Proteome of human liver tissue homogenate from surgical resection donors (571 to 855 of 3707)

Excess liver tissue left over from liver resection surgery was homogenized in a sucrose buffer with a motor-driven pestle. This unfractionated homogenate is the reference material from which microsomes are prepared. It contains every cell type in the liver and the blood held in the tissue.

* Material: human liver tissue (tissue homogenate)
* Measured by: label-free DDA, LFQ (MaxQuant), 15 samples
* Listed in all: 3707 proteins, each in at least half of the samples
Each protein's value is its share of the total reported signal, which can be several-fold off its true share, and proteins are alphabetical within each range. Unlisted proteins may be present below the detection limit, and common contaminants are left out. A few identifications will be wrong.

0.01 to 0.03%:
gene	name
A1BG	Alpha-1B-glycoprotein
ABCC6	ATP-binding cassette sub-family C member 6
ACACB	Acetyl-CoA carboxylase 2
ACSM2A	Acyl-coenzyme A synthetase ACSM2A, mitochondrial
ACSM3	Acyl-coenzyme A synthetase ACSM3, mitochondrial
ACSM5	Acyl-coenzyme A synthetase ACSM5, mitochondrial
ACSS2	Acetyl-coenzyme A synthetase, cytoplasmic
ACSS3	Acyl-CoA synthetase short-chain family member 3, mitochondrial
ACTR2	Actin-related protein 2
ACTR3	Actin-related protein 3
ADK	Adenosine kinase
AGXT2	Alanine--glyoxylate aminotransferase 2, mitochondrial
AKR1C2	Aldo-keto reductase family 1 member C2
AKR1C3	Aldo-keto reductase family 1 member C3
ALDOC	Fructose-bisphosphate aldolase C
AMDHD1	Probable imidazolonepropionase
ANP32A	Acidic leucine-rich nuclear phosphoprotein 32 family member A
ANXA1	Annexin A1
ANXA7	Annexin A7
AOC3	Amine oxidase [copper-containing] 3
APCS	Serum amyloid P-component
APOC1	Apolipoprotein C-I
APOC3	Apolipoprotein C-III
ARCN1	Coatomer subunit delta
ARHGDIB	Rho GDP-dissociation inhibitor 2
ARPC2	Actin-related protein 2/3 complex subunit 2
ARPC4	Actin-related protein 2/3 complex subunit 4
ARSL	Arylsulfatase L
ASGR1	Asialoglycoprotein receptor 1
ATIC	Bifunctional purine biosynthesis protein ATIC
ATP1B1	Sodium/potassium-transporting ATPase subunit beta-1
ATP5IF1	ATPase inhibitor, mitochondrial
ATP5MF	ATP synthase F(0) complex subunit f, mitochondrial
ATP6V1A	V-type proton ATPase catalytic subunit A
B4DLN1	Mitochondrial dicarboxylate carrier
BCKDHA	2-oxoisovalerate dehydrogenase subunit alpha, mitochondrial
BDH2	Dehydrogenase/reductase SDR family member 6
BGN	Biglycan
BPHL	Serine hydrolase BPHL
C4BPA	C4b-binding protein alpha chain
CAPNS1	Calpain small subunit 1
CARHSP1	Calcium-regulated heat-stable protein 1
CFB	Complement factor B
CFH	Complement factor H
CFL2	Cofilin-2
CKAP4	Cytoskeleton-associated protein 4
CLIC1	Chloride intracellular channel protein 1
CLYBL	Citramalyl-CoA lyase, mitochondrial
COASY	Bifunctional coenzyme A synthase
COL14A1	Collagen alpha-1(XIV) chain
COL18A1	Collagen alpha-1(XVIII) chain
COPB2	Coatomer subunit beta'
COX5A	Cytochrome c oxidase subunit 5A, mitochondrial
COX5B	Cytochrome c oxidase subunit 5B, mitochondrial
COX6C	Cytochrome c oxidase subunit 6C
COX7A2	Cytochrome c oxidase subunit 7A2, mitochondrial
CPNE3	Copine-3
CSTB	Cystatin-B
CTNND1	Catenin delta-1
CTSB	Cathepsin B
CTSG	Cathepsin G
CTSZ	Cathepsin Z
CYC1	Cytochrome c1, heme protein, mitochondrial
DAO	D-amino-acid oxidase
DARS1	Aspartate--tRNA ligase, cytoplasmic
DBT	Lipoamide acyltransferase component of branched-chain alpha-keto acid dehydrogenase complex, mitochondrial
DDX17	Probable ATP-dependent RNA helicase DDX17
DDX39B	Spliceosome RNA helicase DDX39B
DHCR24	Delta(24)-sterol reductase
DHRS1	Dehydrogenase/reductase SDR family member 1
DHX9	ATP-dependent RNA helicase A
DIAPH1	Protein diaphanous homolog 1
DNPEP	Aspartyl aminopeptidase
DNPH1	5-hydroxymethyl-dUMP N-hydrolase
DPP3	Dipeptidyl peptidase 3
EBP	3-beta-hydroxysteroid-Delta(8),Delta(7)-isomerase
ECHDC1	Ethylmalonyl-CoA decarboxylase
EEF1B2	Elongation factor 1-beta
EEF1D	Elongation factor 1-delta
EHD3	EH domain-containing protein 3
EIF4G1	Eukaryotic translation initiation factor 4 gamma 1
EMILIN1	EMILIN-1
EML4	Echinoderm microtubule-associated protein-like 4
EPS8L2	Epidermal growth factor receptor kinase substrate 8-like protein 2
ERGIC1	Endoplasmic reticulum-Golgi intermediate compartment protein 1
ERLIN2	Erlin-2
ERP44	Endoplasmic reticulum resident protein 44
ESYT1	Extended synaptotagmin-1
EZR	Ezrin
FDXR	NADPH:adrenodoxin oxidoreductase, mitochondrial
FERMT2	Fermitin family homolog 2
FKBP2	Peptidyl-prolyl cis-trans isomerase FKBP2
FSCN1	Fascin
GAA	Lysosomal alpha-glucosidase
GALM	Galactose mutarotase
GALT	Galactose-1-phosphate uridylyltransferase
GCLC	Glutamate--cysteine ligase catalytic subunit
GCN1	Stalled ribosome sensor GCN1
GFPT1	Glutamine--fructose-6-phosphate aminotransferase [isomerizing] 1
GGT5	Glutathione hydrolase 5 proenzyme
GLOD4	Glyoxalase domain-containing protein 4
GLUL	Glutamine synthetase
GNB1	Guanine nucleotide-binding protein G(I)/G(S)/G(T) subunit beta-1
GSN	Gelsolin
GSR	Glutathione reductase, mitochondrial
GSS	Glutathione synthetase
GSTT1	Glutathione S-transferase theta-1
GUSB	Beta-glucuronidase
H3BN98	40S ribosomal protein S15a
HACD3	Very-long-chain (3R)-3-hydroxyacyl-CoA dehydratase 3
HBG1	Hemoglobin subunit gamma-1
HDGF	Hepatoma-derived growth factor
HDHD3	Haloacid dehalogenase-like hydrolase domain-containing protein 3
HINT2	Adenosine 5'-monophosphoramidase HINT2
HLA-A	HLA class I histocompatibility antigen, A alpha chain
HNMT	Histamine N-methyltransferase
HNRNPA3	Heterogeneous nuclear ribonucleoprotein A3
HNRNPD	Heterogeneous nuclear ribonucleoprotein D0
HNRNPF	Heterogeneous nuclear ribonucleoprotein F
HNRNPL	Heterogeneous nuclear ribonucleoprotein L
HOGA1	4-hydroxy-2-oxoglutarate aldolase, mitochondrial
HPGD	15-hydroxyprostaglandin dehydrogenase [NAD(+)]
HSD17B2	17-beta-hydroxysteroid dehydrogenase type 2
HSPA4	Heat shock 70 kDa protein 4
IARS2	Isoleucine--tRNA ligase, mitochondrial
IGHG2	Immunoglobulin heavy constant gamma 2
IGHM	Immunoglobulin heavy constant mu
IGKV3-20	Immunoglobulin kappa variable 3-20
ILVBL	2-hydroxyacyl-CoA lyase 2
IQGAP1	Ras GTPase-activating-like protein IQGAP1
ISOC1	Isochorismatase domain-containing protein 1
ISOC2	Isochorismatase domain-containing protein 2
ITGA1	Integrin alpha-1
ITIH1	Inter-alpha-trypsin inhibitor heavy chain H1
ITIH2	Inter-alpha-trypsin inhibitor heavy chain H2
KNG1	Kininogen-1
KPNB1	Importin subunit beta-1
KTN1	Kinectin
LACTB	Serine beta-lactamase-like protein LACTB, mitochondrial
LASP1	LIM and SH3 domain protein 1
LDHD	Probable D-lactate dehydrogenase, mitochondrial
LGALS1	Galectin-1
LGALS4	Galectin-4
LMAN2	Vesicular integral-membrane protein VIP36
LMNB1	Lamin-B1
LTF	Lactotransferrin
LUM	Lumican
MAP4	Microtubule-associated protein
MCCC1	Methylcrotonoyl-CoA carboxylase subunit alpha, mitochondrial
MGST2	Microsomal glutathione S-transferase 2
MIF	Macrophage migration inhibitory factor
MLEC	Malectin
MPC2	Mitochondrial pyruvate carrier 2
MPO	Myeloperoxidase
MTFR1	Mitochondrial fission regulator 1
MYH14	Myosin-14
MYO1C	Unconventional myosin-Ic
NDUFA9	NADH dehydrogenase [ubiquinone] 1 alpha subcomplex subunit 9, mitochondrial
NDUFV1	NADH dehydrogenase [ubiquinone] flavoprotein 1, mitochondrial
NIT1	Deaminated glutathione amidase
NQO2	Ribosyldihydronicotinamide dehydrogenase [quinone]
NUDT5	ADP-sugar pyrophosphatase
PAICS	Bifunctional phosphoribosylaminoimidazole carboxylase/phosphoribosylaminoimidazole succinocarboxamide synthetase
PAPSS2	Bifunctional 3'-phosphoadenosine 5'-phosphosulfate synthase 2
PCK1	Phosphoenolpyruvate carboxykinase, cytosolic [GTP]
PCYT2	Ethanolamine-phosphate cytidylyltransferase
PDCD6IP	Programmed cell death 6-interacting protein
PDHA1	Pyruvate dehydrogenase E1 component subunit alpha, somatic form, mitochondrial
PHYH	Phytanoyl-CoA dioxygenase, peroxisomal
PON3	Serum paraoxonase/lactonase 3
PPA1	Inorganic pyrophosphatase
PPA2	Inorganic pyrophosphatase 2, mitochondrial
PPIF	Peptidyl-prolyl cis-trans isomerase F, mitochondrial
PRKAG1	5'-AMP-activated protein kinase subunit gamma-1
PRODH2	Hydroxyproline dehydrogenase
PRPS1	Ribose-phosphate pyrophosphokinase 1
PSMA2	Proteasome subunit alpha type-2
PSMA4	Proteasome subunit alpha type-4
PSMA5	Proteasome subunit alpha type-5
PSMA6	Proteasome subunit alpha type-6
PSMB1	Proteasome subunit beta type-1
PSMB3	Proteasome subunit beta type-3
PSMB4	Proteasome subunit beta type-4
PSMC5	26S proteasome regulatory subunit 8
PSMC6	26S proteasome regulatory subunit 10B
PSMD1	26S proteasome non-ATPase regulatory subunit 1
PSMD11	26S proteasome non-ATPase regulatory subunit 11
PSMD2	26S proteasome non-ATPase regulatory subunit 2
PSMD3	26S proteasome non-ATPase regulatory subunit 3
PTBP1	Polypyrimidine tract-binding protein 1
PTMS	Parathymosin
PXMP2	Peroxisomal membrane protein 2
PYGB	Glycogen phosphorylase, brain form
QARS1	Glutamine--tRNA ligase
RAB11B	Ras-related protein Rab-11B
RAB14	Ras-related protein Rab-14
RAB5C	Ras-related protein Rab-5C
RAB6A	Ras-related protein Rab-6A
RAB7A	Ras-related protein Rab-7a
RAC1/RAC3	Ras-related C3 botulinum toxin substrate 1
RAN	GTP-binding nuclear protein Ran
RAP1B/RAP1BL	Ras-related protein Rap-1b
RBMX	RNA-binding motif protein, X chromosome
RCN1	Reticulocalbin-1
RDH11	Retinol dehydrogenase 11
RDX	Radixin
REEP5	Receptor expression-enhancing protein 5
RHOA	Transforming protein RhoA
RNH1	Ribonuclease inhibitor
RNPEP	Aminopeptidase B
RPL10/RPL10L	Large ribosomal subunit protein uL16
RPL10A	Large ribosomal subunit protein uL1
RPL11	Large ribosomal subunit protein uL5
RPL12	Large ribosomal subunit protein uL11
RPL18A	Large ribosomal subunit protein eL20
RPL19	Large ribosomal subunit protein eL19
RPL21	Large ribosomal subunit protein eL21
RPL23	Large ribosomal subunit protein uL14
RPL23A	Large ribosomal subunit protein uL23
RPL24	Large ribosomal subunit protein eL24
RPL26	Large ribosomal subunit protein uL24
RPL27	Large ribosomal subunit protein eL27
RPL27A	Large ribosomal subunit protein uL15
RPL28	Large ribosomal subunit protein eL28
RPL29	Large ribosomal subunit protein eL29
RPL31	Large ribosomal subunit protein eL31
RPL32	Large ribosomal subunit protein eL32
RPL34	Large ribosomal subunit protein eL34
RPL35	Large ribosomal subunit protein uL29
RPL9	Large ribosomal subunit protein uL6
RPS14	Small ribosomal subunit protein uS11
RPS19	Small ribosomal subunit protein eS19
RPS20	Small ribosomal subunit protein uS10
RPS23	Small ribosomal subunit protein uS12
RPS24	Small ribosomal subunit protein eS24
RPS25	Small ribosomal subunit protein eS25
RPS26/RPS26P11	Small ribosomal subunit protein eS26
S100A6	Protein S100-A6
SAR1B	Small COPII coat GTPase SAR1B
SARS1	Serine--tRNA ligase, cytoplasmic
SCARB2	Lysosome membrane protein 2
SEC22B	Vesicle-trafficking protein SEC22b
SEC61B	Protein transport protein Sec61 subunit beta
SEPTIN2	Septin-2
SERPINB1	Leukocyte elastase inhibitor
SERPING1	Plasma protease C1 inhibitor
SFPQ	Splicing factor, proline- and glutamine-rich
SLC25A11	Mitochondrial 2-oxoglutarate/malate carrier protein
SLCO1B1	Solute carrier organic anion transporter family member 1B1
SPRYD4	SPRY domain-containing protein 4
SPTA1	Spectrin alpha chain, erythrocytic 1
SQOR	Sulfide:quinone oxidoreductase, mitochondrial
SRPRA	Signal recognition particle receptor subunit alpha
STAT3	Signal transducer and activator of transcription 3
STBD1	Starch-binding domain-containing protein 1
STIP1	Stress-induced-phosphoprotein 1
STOML2	Stomatin-like protein 2, mitochondrial
SURF4	Surfeit locus protein 4
SYNCRIP	Heterogeneous nuclear ribonucleoprotein Q
TAGLN	Transgelin
TAGLN2	Transgelin-2
TECR	Very-long-chain enoyl-CoA reductase
TMED10	Transmembrane emp24 domain-containing protein 10
TMED2	Transmembrane emp24 domain-containing protein 2
TMEM205	Transmembrane protein 205
TMT1B	Thiol S-methyltransferase TMT1B
TPM4	Tropomyosin alpha-4 chain
TPP2	Tripeptidyl-peptidase 2
TRAP1	Heat shock protein 75 kDa, mitochondrial
TTC36	Tetratricopeptide repeat protein 36
TTC38	Tetratricopeptide repeat protein 38
TTR	Transthyretin
TXNRD2	Thioredoxin reductase 2, mitochondrial
UGT1A6	UDP-glucuronosyltransferase 1A6
UGT1A9/UGT1A8/UGT1A10	UDP-glucuronosyltransferase 1A9
UQCRFS1/UQCRFS1P1	Cytochrome b-c1 complex subunit Rieske, mitochondrial
USO1	General vesicular transport factor p115
USP5	Ubiquitin carboxyl-terminal hydrolase 5
VAPA	Vesicle-associated membrane protein-associated protein A
VARS1	Valine--tRNA ligase
VDAC2	Non-selective voltage-gated ion channel VDAC2
VDAC3	Non-selective voltage-gated ion channel VDAC3
VPS35	Vacuolar protein sorting-associated protein 35
XYLB	Xylulose kinase
YBX1	Y-box-binding protein 1